# Amuc_0525, Cycloartenol synthase-like protein in Akkermansia muciniphila [B2UNZ3]

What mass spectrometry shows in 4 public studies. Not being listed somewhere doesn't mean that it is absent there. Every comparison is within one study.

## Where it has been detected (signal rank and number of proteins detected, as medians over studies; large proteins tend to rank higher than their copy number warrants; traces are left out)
* cultured cells	#320 of 710 (3 studies, 260 to 380)

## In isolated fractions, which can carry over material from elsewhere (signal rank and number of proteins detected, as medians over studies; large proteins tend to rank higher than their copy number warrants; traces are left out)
* cultured cells, EV-free supernatant	#230 of 1000 (1 study)

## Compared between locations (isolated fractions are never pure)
* extracellular vesicles vs EV-free supernatant [secreted fractions of Akkermansia muciniphila culture medium]: 94x lower (n=3)